Title: Lipid species in human diffuse large B-cell lymphoma cell lines

Diffuse large B-cell lymphoma cell lines from the Cancer Cell Line Encyclopedia were grown untreated in suspension, in RPMI 1640 or alpha-MEM with fetal bovine serum. Lipids were extracted in isopropanol and profiled with a targeted LC-MS panel in positive ion mode.

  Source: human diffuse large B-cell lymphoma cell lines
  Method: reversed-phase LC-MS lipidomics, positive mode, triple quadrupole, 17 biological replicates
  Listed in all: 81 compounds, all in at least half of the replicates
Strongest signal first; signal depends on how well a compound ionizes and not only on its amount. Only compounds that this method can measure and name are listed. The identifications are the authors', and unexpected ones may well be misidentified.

  PC 34:1
  PC 32:1
  PC 36:2
  PC 34:2
  PC 36:1
  SM 40:1;O2
  PC 32:0
  SM 34:1;O2
  PC 36:4
  SM with a 24:1 acyl chain
  PC 38:5
  PC 36:3
  SM with a 22:1 acyl chain
  PC 38:4
  PC 38:6
  PC 38:2
  TG 52:2
  PC 32:2
  TG 50:1
  TG 52:1
  SM 34:2;O2
  TG 54:2
  TG 54:3
  TG 56:6: found in 15 of 17
  TG 56:8
  TG 50:2
  SM with a 24:0 acyl chain: found in 14 of 17
  TG 52:3
  TG 56:5: found in 16 of 17
  LPC 16:0
  SM with a 14:0 acyl chain
  LPC 18:0
  LPC 20:3: found in 15 of 17
  TG 54:6
  TG 54:4
  TG 48:1
  TG 56:7: found in 15 of 17
  TG 58:6: found in 16 of 17
  TG 54:5
  TG 58:7: found in 16 of 17
  PC 40:6: found in 16 of 17
  LPE 18:0: found in 15 of 17
  TG 56:3
  TG 58:8: found in 16 of 17
  PC 34:3: found in 15 of 17
  TG 56:4: found in 15 of 17
  LPC 20:4: found in 15 of 17
  TG 48:2
  TG 52:4: found in 16 of 17
  TG 54:7
  TG 50:3
  TG 52:5: found in 14 of 17
  SM with a 18:1 acyl chain
  LPE 22:6
  TG 54:1: found in 15 of 17
  PC 34:4: found in 14 of 17
  LPC 18:1
  DG 34:1: found in 16 of 17
  TG 46:1
  CE 18:1: found in 16 of 17
  TG 56:2: found in 13 of 17
  SM with a 18:0 acyl chain: found in 15 of 17
  DG 36:1
  TG 50:0: found in 14 of 17
  TG 48:0
  TG 46:0: found in 13 of 17
  DG 34:2
  DG 36:2: found in 14 of 17
  LPE 18:1: found in 15 of 17
  SM with a 18:2 acyl chain: found in 14 of 17
  TG 46:2: found in 11 of 17
  CE 20:4: found in 15 of 17
  CE 18:2: found in 16 of 17
  LPE 16:0
  LPE 20:4: found in 15 of 17
  CE 16:1: found in 15 of 17
  TG 48:3: found in 14 of 17
  CE 16:0: found in 14 of 17
  LPC 16:1: found in 12 of 17
  LPC 18:2: found in 11 of 17
  CE 14:0: found in 9 of 17

Phosphatidylcholines and sphingomyelins make up the top of the list, with PC 32:0 notably high.